Proteins in human blood plasma after lipase treatment at 25 °C (1 to 194 of 388)

Human blood plasma was incubated with lipase at 25 °C before digestion, part of a test of reaction temperature. Lipase breaks ester bonds in triglycerides and related lipids. The goal was to disrupt lipid-rich material so that membrane proteins, normally scarce in plasma proteomes, are extracted more readily.

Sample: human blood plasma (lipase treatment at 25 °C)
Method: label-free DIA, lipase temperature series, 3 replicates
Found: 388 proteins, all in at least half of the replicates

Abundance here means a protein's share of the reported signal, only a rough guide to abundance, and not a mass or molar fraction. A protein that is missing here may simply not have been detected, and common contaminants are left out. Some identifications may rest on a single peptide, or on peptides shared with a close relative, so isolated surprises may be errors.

Albumin (ALB) [P02768]: 21%; Immunoglobulin heavy constant gamma 1 (IGHG1) [P01857]: 8.7%; Immunoglobulin kappa constant (IGKC) [P01834]: 4.6%; Immunoglobulin lambda constant 7 (IGLC7) [A0M8Q6]: 4%; Serotransferrin (TF) [P02787]: 3.1%; Haptoglobin (HP) [P00738]: 3.1%; Immunoglobulin heavy constant gamma 3 (IGHG3) [P01860]: 2.9%; Fibrinogen gamma chain (FGG) [P02679]: 2.6%; Alpha-2-macroglobulin (A2M) [P01023]: 2.5%; Immunoglobulin heavy constant gamma 2 (IGHG2) [P01859]: 2.5%; Hemopexin (HPX) [P02790]: 2%; Complement C3 (C3) [P01024]: 1.9%.
Probable non-functional immunoglobulin kappa variable 3-7 (IGKV3-7) [A0A075B6H7]: 1.9%; Alpha-1-antitrypsin (SERPINA1) [P01009]: 1.6%; Immunoglobulin heavy constant alpha 1 (IGHA1) [P01876]: 1.5%; Immunoglobulin kappa variable 3-20 (IGKV3-20) [P01619]: 1.4%; Immunoglobulin heavy variable 3/OR16-9 (non-functional) (IGHV3OR16-9) [A0A0B4J2B5]: 1.3%; Fibrinogen beta chain (FGB) [P02675]: 1.3%; Immunoglobulin heavy constant mu (IGHM) [P01871]: 1.3%; Immunoglobulin kappa variable 3D-11 (IGKV3D-11/IGKV3-11) [A0A0A0MRZ8]: 1.2%; Immunoglobulin heavy constant gamma 4 (IGHG4) [P01861]: 1%; Fibrinogen alpha chain (FGA) [P02671]: 0.93%; Immunoglobulin heavy variable 4-39 (IGHV4-39) [P01824]: 0.76%; Complement C4-A (C4A) [P0C0L4]: 0.66%.
Immunoglobulin kappa variable 4-1 (IGKV4-1) [P06312]: 0.57%; Immunoglobulin heavy variable 3-7 (IGHV3-7) [P01780]: 0.55%; Apolipoprotein A-I (APOA1) [P02647]: 0.51%; Vitamin D-binding protein (GC) [P02774]: 0.5%; Inter-alpha-trypsin inhibitor heavy chain H4 (ITIH4) [Q14624]: 0.5%; Immunoglobulin kappa variable 2D-29 (IGKV2D-29) [A0A075B6S2]: 0.49%; Alpha-1-antichymotrypsin (SERPINA3) [P01011]: 0.47%; Immunoglobulin lambda variable 3-21 (IGLV3-21) [P80748]: 0.46%; Transthyretin (TTR) [P02766]: 0.45%; Alpha-1-acid glycoprotein 1 (ORM1) [P02763]: 0.41%; Immunoglobulin lambda variable 1-47 (IGLV1-47) [P01700]: 0.41%; Haptoglobin-related protein (HPR) [P00739]: 0.41%.
Antithrombin-III (SERPINC1) [P01008]: 0.4%; Plasma protease C1 inhibitor (SERPING1) [P05155]: 0.38%; Inter-alpha-trypsin inhibitor heavy chain H2 (ITIH2) [P19823]: 0.37%; Vitronectin (VTN) [P04004]: 0.36%; Ceruloplasmin (CP) [P00450]: 0.36%; Kininogen-1 (KNG1) [P01042]: 0.35%; Immunoglobulin lambda-like polypeptide 5 (IGLL5) [B9A064]: 0.35%; Apolipoprotein B-100 (APOB) [P04114]: 0.31%; Histidine-rich glycoprotein (HRG) [P04196]: 0.31%; Clusterin (CLU) [P10909]: 0.31%; Retinol-binding protein 4 (RBP4) [P02753]: 0.29%; Immunoglobulin heavy variable 3/OR16-12 (non-functional) (IGHV3OR16-12) [A0A075B7B8]: 0.28%.
Plasminogen (PLG) [P00747]: 0.27%; Apolipoprotein D (APOD) [P05090]: 0.27%; Beta-2-glycoprotein 1 (APOH) [P02749]: 0.26%; Alpha-amylase 2B (AMY2B) [P19961]: 0.26%; Complement factor B (CFB) [P00751]: 0.23%; Inter-alpha-trypsin inhibitor heavy chain H1 (ITIH1) [P19827]: 0.23%; Complement factor H (CFH) [P08603]: 0.23%; Prothrombin (F2) [P00734]: 0.22%; Serum amyloid P-component (APCS) [P02743]: 0.22%; Alpha-1B-glycoprotein (A1BG) [P04217]: 0.22%; Immunoglobulin heavy variable 5-51 (IGHV5-51) [A0A0C4DH38]: 0.2%; C4b-binding protein alpha chain (C4BPA) [P04003]: 0.2%.
Immunoglobulin heavy variable 3-49 (IGHV3-49) [A0A0A0MS15]: 0.2%; Pancreatic lipase-related protein 2 (PNLIPRP2) [P54317]: 0.19%; Alpha-2-HS-glycoprotein (AHSG) [P02765]: 0.18%; Alpha-1-acid glycoprotein 2 (ORM2) [P19652]: 0.17%; Complement C1q subcomponent subunit C (C1QC) [P02747]: 0.17%; Immunoglobulin kappa variable 1D-33 (IGKV1D-33/IGKV1-33) [P01593]: 0.17%; Immunoglobulin heavy constant alpha 2 (IGHA2) [P01877]: 0.16%; Complement component C7 (C7) [P10643]: 0.16%; Immunoglobulin heavy constant delta (IGHD) [P01880]: 0.16%; Angiotensinogen (AGT) [P01019]: 0.16%; Carboxypeptidase B (CPB1) [P15086]: 0.14%; Fibronectin (FN1) [P02751]: 0.13%.
Immunoglobulin kappa variable 3D-20 (IGKV3D-20) [A0A0C4DH25]: 0.13%; Immunoglobulin heavy variable 2-70D (IGHV2-70D) [A0A0C4DH43]: 0.13%; Immunoglobulin heavy variable 4-28 (IGHV4-28) [A0A0C4DH34]: 0.12%; Immunoglobulin kappa variable 3D-15 (IGKV3D-15) [A0A087WSY6]: 0.11%; Complement C4-B (C4B) [P0C0L5]: 0.11%; Serum paraoxonase/arylesterase 1 (PON1) [P27169]: 0.11%; Immunoglobulin lambda variable 2-14 (IGLV2-14) [P01704]: 0.11%; Immunoglobulin kappa variable 1-5 (IGKV1-5) [P01602]: 0.11%; Immunoglobulin heavy variable 3-15 (IGHV3-15) [A0A0B4J1V0]: 0.1%; Complement C1q subcomponent subunit B (C1QB) [P02746]: 0.1%; Chymotrypsin-like elastase family member 1 (CELA1) [Q9UNI1]: 0.1%; Complement factor I (CFI) [P05156]: 0.1%.
Heparin cofactor 2 (SERPIND1) [P05546]: 0.099%; Hemoglobin subunit alpha (HBA1) [P69905]: 0.099%; Ig-like domain-containing protein (A0A0J9YY99): 0.095%; Immunoglobulin heavy variable 3-72 (IGHV3-72) [A0A0B4J1Y9]: 0.095%; Apolipoprotein C-I (APOC1) [P02654]: 0.093%; Ig-like domain-containing protein (A0A0G2JRQ6): 0.092%; Immunoglobulin heavy variable 3-64D (IGHV3-64D) [A0A0J9YX35]: 0.09%; Gelsolin (GSN) [P06396]: 0.085%; Protein AMBP (AMBP) [P02760]: 0.083%; Alpha-2-antiplasmin (SERPINF2) [P08697]: 0.078%; Afamin (AFM) [P43652]: 0.077%; Lumican (LUM) [P51884]: 0.077%.
Complement component C9 (C9) [P02748]: 0.076%; Immunoglobulin kappa variable 1D-13 (IGKV1D-13/IGKV1-13) [A0A0B4J2D9]: 0.074%; Probable non-functional immunoglobulin kappa variable 2D-24 (IGKV2D-24/IGKV2-24) [A0A075B6R9]: 0.074%; Immunoglobulin heavy variable 6-1 (IGHV6-1) [A0A0B4J1U7]: 0.072%; Corticosteroid-binding globulin (SERPINA6) [P08185]: 0.072%; Hemoglobin subunit beta (HBB) [P68871]: 0.07%; Apolipoprotein A-II (APOA2) [P02652]: 0.069%; Serum paraoxonase/lactonase 3 (PON3) [Q15166]: 0.069%; Immunoglobulin heavy variable 1-46 (IGHV1-46) [P01743]: 0.068%; Plasma kallikrein (KLKB1) [P03952]: 0.067%; Complement C5 (C5) [P01031]: 0.067%; Immunoglobulin lambda variable 7-46 (IGLV7-46) [A0A075B6I9]: 0.064%.
N-acetylmuramoyl-L-alanine amidase (PGLYRP2) [Q96PD5]: 0.063%; Chymotrypsin-like elastase family member 3B (CELA3B) [P08861]: 0.059%; Zinc-alpha-2-glycoprotein (AZGP1) [P25311]: 0.057%; Ig-like domain-containing protein (A0AAG2TVE0): 0.057%; Coagulation factor XII (F12) [P00748]: 0.055%; Probable non-functional immunoglobulin heavy variable 3-38 (IGHV3-38) [A0A0C4DH36]: 0.054%; Probable non-functional immunoglobulin heavy variable 3-38-3 (IGHV3-38-3) [P0DTE1]: 0.054%; Immunoglobulin lambda variable 2-8 (IGLV2-8) [P01709]: 0.054%; Immunoglobulin heavy variable 3/OR16-13 (non-functional) (IGHV3OR16-13) [A0A075B7E8]: 0.053%; Complement C1r subcomponent (C1R) [P00736]: 0.05%; Immunoglobulin kappa variable 1-6 (IGKV1-6) [A0A0C4DH72]: 0.049%; Immunoglobulin heavy variable 1-2 (IGHV1-2) [P23083]: 0.049%.
Immunoglobulin heavy variable 4-30-2 (IGHV4-30-2) [A0A087WSY4]: 0.048%; Immunoglobulin lambda variable 8-61 (IGLV8-61) [A0A075B6I0]: 0.048%; Complement C1q subcomponent subunit A (C1QA) [P02745]: 0.048%; Ig-like domain-containing protein (A0AAG2SXZ4): 0.048%; Immunoglobulin heavy variable 2-26 (IGHV2-26) [A0A0B4J1V2]: 0.047%; Pigment epithelium-derived factor (SERPINF1) [P36955]: 0.047%; Complement component C8 gamma chain (C8G) [P07360]: 0.046%; CD5 antigen-like (CD5L) [O43866]: 0.046%; Immunoglobulin heavy variable 4-4 (IGHV4-4) [A0A075B6R2]: 0.045%; Immunoglobulin lambda variable 2-11 (IGLV2-11) [P01706]: 0.045%; Peroxiredoxin-4 (PRDX4) [Q13162]: 0.044%; Leucine-rich alpha-2-glycoprotein (LRG1) [P02750]: 0.044%.
Complement C1s subcomponent (C1S) [P09871]: 0.044%; Tetranectin (CLEC3B) [P05452]: 0.043%; Complement C2 (C2) [P06681]: 0.043%; Apolipoprotein E (APOE) [P02649]: 0.042%; Vitamin K-dependent protein S (PROS1) [P07225]: 0.042%; Carboxypeptidase N subunit 2 (CPN2) [P22792]: 0.041%; Immunoglobulin lambda variable 1-40 (IGLV1-40) [P01703]: 0.04%; Complement component C6 (C6) [P13671]: 0.04%; Apolipoprotein L1 (APOL1) [O14791]: 0.038%; Immunoglobulin kappa variable 1-27 (IGKV1-27) [A0A075B6S5]: 0.038%; Glutathione peroxidase 3 (GPX3) [P22352]: 0.038%; Ficolin-3 (FCN3) [O75636]: 0.037%.
Immunoglobulin lambda variable 1-36 (IGLV1-36) [A0A0B4J1U3]: 0.036%; Immunoglobulin heavy variable 1-69 (IGHV1-69) [P01742]: 0.034%; Apolipoprotein M (APOM) [O95445]: 0.033%; Complement component C8 alpha chain (C8A) [P07357]: 0.032%; Apolipoprotein A-IV (APOA4) [P06727]: 0.032%; Complement C1r subcomponent-like protein (C1RL) [Q9NZP8]: 0.032%; Immunoglobulin lambda variable 5-45 (IGLV5-45) [A0A087WSX0]: 0.031%; Laminin subunit gamma-1 (LAMC1) [P11047]: 0.031%; Immunoglobulin kappa variable 1-39 (IGKV1-39/IGKV1D-39) [P01597]: 0.031%; Apolipoprotein C-III (APOC3) [P02656]: 0.03%; Immunoglobulin lambda variable 1-51 (IGLV1-51) [P01701]: 0.03%; Phosphatidylinositol-glycan-specific phospholipase D (GPLD1) [P80108]: 0.027%.
Coagulation factor XIII B chain (F13B) [P05160]: 0.026%; Insulin-like growth factor-binding protein complex acid labile subunit (IGFALS) [P35858]: 0.025%; Immunoglobulin heavy variable 5-10-1 (IGHV5-10-1) [A0A0J9YXX1]: 0.025%; Beta-Ala-His dipeptidase (CNDP1) [Q96KN2]: 0.024%; Immunoglobulin kappa variable 2-28 (IGKV2-28/IGKV2D-28) [A0A075B6P5]: 0.023%; Thyroxine-binding globulin (SERPINA7) [P05543]: 0.023%; Attractin (ATRN) [O75882]: 0.022%; Immunoglobulin lambda-like polypeptide 1 (IGLL1) [P15814]: 0.022%; Complement factor H-related protein 2 (CFHR2) [P36980]: 0.022%; Complement component C8 beta chain (C8B) [P07358]: 0.022%; Extracellular matrix protein 1 (ECM1) [Q16610]: 0.021%; Small ribosomal subunit protein uS8 (RPS15A) [P62244]: 0.021%.
Immunoglobulin kappa variable 1-16 (IGKV1-16) [P04430]: 0.021%; Immunoglobulin lambda variable 3-10 (IGLV3-10) [A0A075B6K4]: 0.02%; Fibulin-1 (FBLN1) [P23142]: 0.019%; Immunoglobulin kappa variable 6-21 (IGKV6-21) [A0A0C4DH24]: 0.019%; Inter-alpha-trypsin inhibitor heavy chain H3 (ITIH3) [Q06033]: 0.018%; Coagulation factor X (F10) [P00742]: 0.018%; Immunoglobulin kappa variable 1-8 (IGKV1-8) [A0A0C4DH67]: 0.018%; Immunoglobulin heavy variable 1-3 (IGHV1-3) [A0A0C4DH29]: 0.018%; Factor VII-activating protease (HABP2) [Q14520]: 0.017%; Immunoglobulin kappa variable 1-17 (IGKV1-17) [P01599]: 0.017%; Galectin-3-binding protein (LGALS3BP) [Q08380]: 0.017%; Immunoglobulin heavy variable 4-34 (IGHV4-34) [P06331]: 0.016%.
Immunoglobulin heavy variable 3-64 (IGHV3-64) [A0A075B6Q5]: 0.016%; Apolipoprotein(a) (LPA) [P08519]: 0.016%; Carboxypeptidase B2 (CPB2) [Q96IY4]: 0.015%; Carboxypeptidase N catalytic chain (CPN1) [P15169]: 0.015%; Lipopolysaccharide-binding protein (LBP) [P18428]: 0.015%; Ferritin heavy chain (FTH1) [P02794]: 0.014%; ADP-ribosylation factor 4 (ARF4) [P18085]: 0.014%; Immunoglobulin lambda variable 3-27 (IGLV3-27) [P01718]: 0.014%; Cholinesterase (BCHE) [P06276]: 0.014%; Immunoglobulin lambda variable 3-9 (IGLV3-9) [A0A075B6K5]: 0.013%; Coagulation factor XIII A chain (F13A1) [P00488]: 0.013%; Immunoglobulin kappa variable 1D-16 (IGKV1D-16) [P01601]: 0.013%.
Immunoglobulin lambda variable 2-18 (IGLV2-18) [A0A075B6J9]: 0.012%; Selenoprotein P (SELENOP) [P49908]: 0.012%.

The ranking follows the usual plasma pattern, led by albumin, immunoglobulin chains, transferrin and haptoglobin. Values are shares of total protein intensity in the sample, not absolute amounts.